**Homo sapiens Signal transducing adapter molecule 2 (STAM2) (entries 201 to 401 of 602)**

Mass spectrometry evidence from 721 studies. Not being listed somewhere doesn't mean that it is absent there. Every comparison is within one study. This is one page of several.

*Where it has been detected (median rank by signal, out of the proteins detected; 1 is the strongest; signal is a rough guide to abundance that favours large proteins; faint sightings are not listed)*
  fibroblastic foci: rank 1800 of 2700 (1 study)
  HGEK-16 gingival keratinocytes (Homo sapiens with Aggregatibacter actinomycetemcomitans): rank 2000 of 3300 (1 study)
  HT-1080 cells: rank 3100 of 8200 (3 studies, 2700 to 3300)
  HFFF-TERT fibroblasts (Homo sapiens with Human betaherpesvirus 5): rank 2900 of 7000 (2 studies, 2800 to 2900)
  cancer cell lines: rank 2900 of 6900 (2 studies, 2200 to 3500)
  U2OS cells: rank 2800 of 6700 (11 studies, middle half 2000 to 3300)
  HBEC3-KT cells: rank 2300 of 4600 (1 study)
  jejunal enterocytes: rank 2700 of 6200 (1 study)
  PC-3 cells: rank 2900 of 6900 (7 studies, 1800 to 4100)
  exocrine pancreas: rank 2600 of 5800 (2 studies, 2100 to 3100)
  DLD-1 cells: rank 3300 of 8900 (3 studies, 2300 to 3300)
  cultured cancer cells: rank 3200 of 8300 (1 study)
  ABC-1 cells: rank 2000 of 3300 (1 study)
  brain microvascular endothelial cells: rank 2500 of 5100 (4 studies, 2400 to 3300)
  MDA-MB-231 cells: rank 2600 of 5700 (21 studies, middle half 2100 to 3500)
  Kasumi-1 cells: rank 2300 of 4300 (2 studies, 2100 to 2500)
  MD55A3 cells: rank 3100 of 7700 (1 study)
  liver sinusoidal endothelial cells: rank 2900 of 6800 (1 study)
  AC16 cells: rank 2800 of 6500 (2 studies, 2700 to 2900)
  skeletal muscle myotubes: rank 2000 of 3400 (2 studies, 1800 to 2300)
  leukemic stem/progenitor cells: rank 3100 of 7800 (1 study)
  prostate cancer cells: rank 2700 of 5800 (2 studies, 950 to 4400)
  colon mucosa: rank 2300 of 4200 (3 studies, 2200 to 2700)
  glioblastoma cells: rank 3000 of 7200 (3 studies, 1900 to 3800)
  HUVEC: rank 2900 of 6500 (5 studies, 910 to 4100)
  SK-N-SH cells (Homo sapiens with West Nile virus): rank 2000 of 3200 (1 study)
  cancer-associated fibroblasts: rank 2900 of 6700 (2 studies, 1100 to 4700)
  LP-1 cells: rank 3200 of 8100 (1 study)
  SK-N-SH cells: rank 2100 of 3300 (1 study)
  ovarian clear cell carcinoma cells: rank 2800 of 6100 (1 study)
  white matter: rank 3000 of 6900 (1 study)
  A2780 cells: rank 3100 of 7300 (3 studies, 2400 to 4700)
  LX-2 cells: rank 3100 of 7300 (2 studies, 2500 to 3600)
  lung tumor: rank 2900 of 6600 (3 studies, 2200 to 3800)
  jejunal mucosa: rank 2900 of 6400 (1 study)
  pancreatic duct-like organoids: rank 2600 of 5000 (2 studies)
  KGN cells: rank 2300 of 4100 (3 studies, 2300 to 2600)
  iPSC-derived astrocytes (Homo sapiens with JC polyomavirus): rank 3200 of 7600 (1 study)
  pericytes (Homo sapiens with Severe acute respiratory syndrome coronavirus 2): rank 2900 of 6500 (1 study)
  placenta barrier model: rank 3100 of 7000 (1 study)
  cerebellum: rank 2300 of 3900 (1 study)
  HGEK-16 gingival keratinocytes: rank 2000 of 3100 (1 study)
  medulloblastoma tumor: rank 3300 of 8300 (1 study)
  OE19 cells: rank 2100 of 3200 (1 study)
  OPM-2 cells: rank 3300 of 8100 (1 study)
  induced regulatory T cells: rank 2200 of 3500 (1 study)
  N/TERT-1 keratinocytes: rank 3100 of 6900 (1 study)
  platelets: rank 2200 of 3600 (2 studies, 1900 to 2500)
  SK-BR-3 cells: rank 2800 of 5700 (2 studies, 1900 to 3700)
  dermal lymphatic endothelial cells: rank 2500 of 4600 (1 study)
  BT-20 cells: rank 2900 of 6000 (2 studies, 2400 to 3400)
  HaCaT cells: rank 3100 of 7100 (4 studies, 2000 to 4300)
  HaCaT cells (Homo sapiens with Human alphaherpesvirus 1): rank 2800 of 5800 (1 study)
  U251 cells: rank 2700 of 5400 (3 studies, 1800 to 3300)
  SW480 cells: rank 3200 of 7400 (6 studies, 1800 to 4200)
  EBC-1 cells: rank 2600 of 5000 (2 studies, 1700 to 3600)
  VL-17A cells: rank 2900 of 6100 (1 study)
  temporal lobe: rank 2300 of 3800 (1 study)
  aortic valve: rank 2300 of 3800 (1 study)
  SK-MEL-147 cells: rank 3400 of 8000 (1 study)
  pericytes (Homo sapiens with Human immunodeficiency virus 1 with Severe acute respiratory syndrome coronavirus 2): rank 3100 of 6500 (1 study)
  colorectal tumor: rank 3400 of 8000 (2 studies, 3100 to 3700)
  placental villi: rank 2200 of 3200 (1 study)
  umbilical vein endothelial cells: rank 2900 of 5900 (3 studies, 2300 to 4300)
  iPSC-derived neurons: rank 3100 of 6600 (3 studies, 1400 to 4500)
  lung: rank 3300 of 7300 (4 studies, 2400 to 3700)
  cortical organoids: rank 2700 of 4900 (3 studies, 2500 to 3400)
  cerebral cortex: rank 3000 of 6200 (2 studies, 2500 to 3500)
  craniopharyngioma: rank 2800 of 5300 (1 study)
  pancreas: rank 3000 of 6200 (1 study)
  proximal tubular epithelial cells: rank 3000 of 6400 (1 study)
  mobilized peripheral blood CD34+ cells: rank 3500 of 8300 (1 study)
  kidney cortex: rank 3000 of 6200 (1 study)
  urothelial tumoroids: rank 2400 of 3800 (1 study)
  medulloblastoma: rank 3400 of 7700 (2 studies, 3300 to 3500)
  MM.1S cells: rank 3200 of 6800 (5 studies, 1600 to 4400)
  A375 cells: rank 3100 of 6200 (9 studies, middle half 2800 to 3300)
  endothelial cells: rank 2500 of 4300 (1 study)
  breast: rank 3300 of 7300 (1 study)
  N/TERT keratinocytes: rank 2700 of 4700 (1 study)
  pancreatic islets: rank 3200 of 6900 (1 study)
  pancreatic cancer cells: rank 3300 of 7000 (2 studies, 2800 to 3700)
  iPSC-derived midbrain dopaminergic neurons: rank 3200 of 6800 (2 studies, 2500 to 4000)
  SUM159PT cells: rank 2900 of 5600 (5 studies, 1900 to 3800)
  glioma stem cells: rank 3600 of 8500 (2 studies, 3100 to 4100)
  HCT-15 cells: rank 3000 of 5900 (2 studies, 2400 to 3600)
  choroid plexus organoids: rank 3100 of 6300 (1 study)
  A431 cells: rank 3500 of 7900 (1 study)
  heart left ventricle: rank 3200 of 6800 (2 studies, 3200 to 3300)
  differentiated neural progenitor cells: rank 3000 of 5900 (1 study)
  endothelial colony forming cells: rank 3600 of 8300 (1 study)
  kidney organoids: rank 2300 of 3400 (1 study)
  Huh7 cells: rank 3400 of 7400 (7 studies, 2100 to 4500)
  skin-derived mast cells: rank 2500 of 4100 (1 study)
  HMEC-1 cells: rank 2300 of 3300 (1 study)
  LNCaP AI cells: rank 3200 of 6700 (1 study)
  colorectal cancer organoids: rank 3100 of 6300 (2 studies, 2300 to 4000)
  microglia: rank 3400 of 7200 (1 study)
  BLM cells: rank 3500 of 7700 (1 study)
  MNT-1 cells: rank 3000 of 5800 (2 studies, 2400 to 3700)
  activated CD4+ T cells: rank 2400 of 3400 (1 study)
  lung microvascular endothelial cells: rank 2700 of 4600 (1 study)
  ovarian tumor: rank 3400 of 7300 (3 studies, 3000 to 3500)
  synovial membrane: rank 3400 of 7000 (1 study)
  ileum: rank 2400 of 3500 (1 study)
  liver: rank 2900 of 5200 (8 studies, middle half 2800 to 3200)
  Caco-2 cells: rank 3100 of 6000 (4 studies, 760 to 4900)
  liver spheroids: rank 3100 of 5900 (1 study)
  HT-29 cells: rank 3700 of 8300 (4 studies, 2300 to 4100)
  LNCaP cells: rank 3300 of 6600 (3 studies, 2600 to 4400)
  A549-ACE2 cells (Homo sapiens with Severe acute respiratory syndrome coronavirus 2): rank 3100 of 5700 (3 studies, 1800 to 3900)
  iPSC-derived microglia: rank 3300 of 6700 (2 studies, 2200 to 4400)
  U937 cells: rank 3100 of 5700 (4 studies, 2800 to 4000)
  iPSC-derived retinal pigment epithelium: rank 3500 of 7600 (1 study)
  UM-UC-3 cells: rank 2900 of 5200 (1 study)
  bladder cancer cell lines: rank 2800 of 4900 (1 study)
  SK-MEL-2 cells: rank 3300 of 6600 (1 study)
  colon organoids: rank 3500 of 7500 (1 study)
  MV4-11 cells: rank 3400 of 7000 (4 studies, 1500 to 3800)
  MIA PaCa-2 cells: rank 3200 of 6100 (7 studies, 2400 to 4000)
  hippocampus: rank 2800 of 4500 (2 studies, 2600 to 2900)
  A549-hACE2 cells: rank 3400 of 6700 (1 study)
  organotypic epidermis: rank 3400 of 6700 (1 study)
  transplanted colon organoids: rank 2800 of 4700 (1 study)
  low-grade serous ovarian carcinoma cell lines: rank 3000 of 5500 (1 study)
  neurons: rank 3100 of 5800 (1 study)
  MDA-MB-468 cells: rank 3200 of 6200 (4 studies, 2700 to 4300)
  parietal cortex: rank 2500 of 3700 (1 study)
  neural progenitor cells: rank 3500 of 7300 (3 studies, 2800 to 4600)
  cardiac organoids: rank 2600 of 3900 (1 study)
  NCI-H292 cells: rank 3200 of 6000 (1 study)
  prefrontal cortex: rank 3800 of 8500 (1 study)
  GSC456 glioblastoma stem cells: rank 3500 of 7000 (1 study)
  Ramos cells: rank 3100 of 5500 (2 studies, 2400 to 3800)
  nasal epithelium ALI culture: rank 2700 of 4300 (1 study)
  A549-hACE2 cells (Homo sapiens with Severe acute respiratory syndrome coronavirus 2): rank 3400 of 6700 (1 study)
  Merkel cell carcinoma xenograft tumor (Homo sapiens with Mus musculus): rank 4300 of 11000 (1 study)
  NIH:OVCAR-3 cells: rank 2900 of 4900 (1 study)
  cardiac fibroblasts: rank 2600 of 3900 (1 study)
  SU.86.86 cells: rank 3700 of 7900 (1 study)
  tumor-associated macrophages: rank 2900 of 4700 (2 studies, 1700 to 4100)
  CD4+ T cells: rank 3700 of 7700 (2 studies, 3400 to 4100)
  K562 cells: rank 3600 of 7000 (14 studies, middle half 2300 to 4200)
  tumor: rank 3400 of 6200 (1 study)
  bronchial epithelial cells: rank 2900 of 4600 (2 studies, 2600 to 3200)
  astrocytes: rank 3000 of 4800 (2 studies, 2400 to 3500)
  embryonic stem cells: rank 3800 of 8100 (4 studies, 3500 to 4300)
  gastric cancer cell lines: rank 3700 of 7500 (1 study)
  HCCLM3 cells: rank 3300 of 5800 (1 study)
  HEK293T cells: rank 3600 of 7100 (16 studies, middle half 2600 to 4200)
  VCaP cells: rank 3400 of 6300 (2 studies, 2800 to 4000)
  CHME3 cells: rank 2600 of 3800 (1 study)
  PNT1A cells: rank 3100 of 5300 (1 study)
  neural stem cells: rank 3900 of 8400 (2 studies, 2600 to 5300)
  T47D cells: rank 3200 of 5600 (5 studies, 1500 to 3900)
  nasal epithelium ALI culture (Homo sapiens with Severe acute respiratory syndrome coronavirus 2): rank 2800 of 4300 (1 study)
  SH-SY5Y cells: rank 3900 of 8000 (8 studies, middle half 3500 to 4300)
  temporal cortex: rank 3000 of 4800 (2 studies, 2700 to 3300)
  pericytes: rank 3500 of 6500 (1 study)
  double-positive cells: rank 3300 of 5800 (1 study)
  NCI-H1975 cells: rank 3900 of 7900 (1 study)
  A549-ACE2 cells: rank 3300 of 5700 (3 studies, 1900 to 3500)
  high-grade glioma: rank 3000 of 4600 (1 study)
  pleura: rank 3300 of 5500 (1 study)
  HCT116 cells: rank 3500 of 6500 (18 studies, middle half 2700 to 4100)
  DKFZ-BT66 cells: rank 3300 of 5700 (1 study)
  GP2d cells: rank 3500 of 6200 (1 study)
  bronchial epithelial cells (Homo sapiens with Severe acute respiratory syndrome coronavirus 2): rank 3200 of 5400 (1 study)
  Ewing sarcoma cells: rank 3800 of 7300 (1 study)
  SEM cells: rank 4000 of 8100 (1 study)
  HepG2 cells: rank 3800 of 7400 (14 studies, middle half 3300 to 4400)
  SK-MEL-28 cells: rank 4600 of 11000 (1 study)
  22Rv1 cells: rank 3200 of 5200 (3 studies, 3000 to 3400)
  LPS141 cells: rank 3600 of 6600 (1 study)
  frontal cortex: rank 2900 of 4100 (3 studies, 2300 to 4100)
  liver metastasis: rank 3800 of 7000 (1 study)
  MCF10A cells: rank 3800 of 7300 (4 studies, 3400 to 3900)
  H460 cells: rank 3600 of 6500 (1 study)
  thoracic aorta: rank 3700 of 6800 (1 study)
  bronchoalveolar lavage fluid: rank 3100 of 4600 (1 study)
  iPSC-derived midbrain progenitor cells: rank 3700 of 6700 (1 study)
  embryoid bodies: rank 3900 of 7200 (1 study)
  interventricular septum: rank 3300 of 5400 (1 study)
  EGI-1 cells: rank 3500 of 5800 (1 study)
  breast tumor: rank 3200 of 4900 (3 studies, 2400 to 3700)
  urinary bladder: rank 3100 of 4600 (1 study)
  bronchial epithelial cells (Homo sapiens with Severe acute respiratory syndrome-related coronavirus): rank 3400 of 5400 (1 study)
  KM12C cells: rank 3800 of 6800 (1 study)
  HL-60 cells: rank 3400 of 5400 (3 studies, 2400 to 3400)
  skin tumor: rank 3700 of 6500 (1 study)
  Flp-In 293 cells: rank 4000 of 7700 (1 study)
  primary hepatocytes: rank 3400 of 5400 (2 studies, 2900 to 3900)
  skin organoid epidermis: rank 3900 of 7100 (1 study)
  DU145 cells: rank 3700 of 6200 (2 studies, 3200 to 4100)
  myocardium: rank 3600 of 6000 (1 study)
  LS174T cells: rank 3600 of 6000 (1 study)
  MDA-MB-231-LM2 cells: rank 3500 of 5600 (1 study)
  T2 cells: rank 3200 of 4700 (1 study)
  hepatocytes: rank 3400 of 5200 (2 studies, 3300 to 3500)
  LS180 cells: rank 4900 of 11000 (1 study)
  THP-1 macrophages (Homo sapiens with Vaccinia virus): rank 4000 of 7200 (1 study)